# Ocln – Occludin, Rattus norvegicus [Q6P6T5]

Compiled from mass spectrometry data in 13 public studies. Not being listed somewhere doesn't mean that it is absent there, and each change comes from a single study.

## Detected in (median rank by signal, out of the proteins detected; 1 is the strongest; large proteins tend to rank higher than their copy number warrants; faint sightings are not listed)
  submandibular gland; rank 2100 of 4700 (1 study)
  kidney; rank 2500 of 6200 (4 studies, 1800 to 2600)
  INS-1 832/13 cells; rank 1900 of 3200 (1 study)
  neurointermediate lobe of pituitary; rank 3100 of 7400 (2 studies, 3000 to 3100)
  lung; rank 2600 of 5100 (3 studies, 1600 to 3500)
  kidney tubules; rank 3100 of 5900 (1 study)
  glomerulus; rank 3600 of 6200 (1 study)
  INS-1E cells; rank 5200 of 10000 (1 study)
  heart primordium; rank 5000 of 7200 (1 study)

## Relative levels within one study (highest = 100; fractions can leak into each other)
  fractions of INS-1E cells: membranes 100, nucleus 80, whole 46, cytoplasm 6

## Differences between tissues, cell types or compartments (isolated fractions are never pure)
  Rattus norvegicus INS-1E cells; cytoplasm vs total lysate: 11x lower (n=3)
  Rattus norvegicus INS-1E cells; membrane fraction vs total lysate: 1.7x higher (n=3)
  Rattus norvegicus INS-1E cells; nucleus vs total lysate: 1.6x higher (n=3)
  Rattus norvegicus; testis vs kidney: 3.4x lower (n=4)

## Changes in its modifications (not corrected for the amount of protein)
  S2 phosphorylation (Q6P6T5): kidney of Wistar rats; cyclosporine A (3 weeks) vs saline vehicle: 1.6x lower (n=4)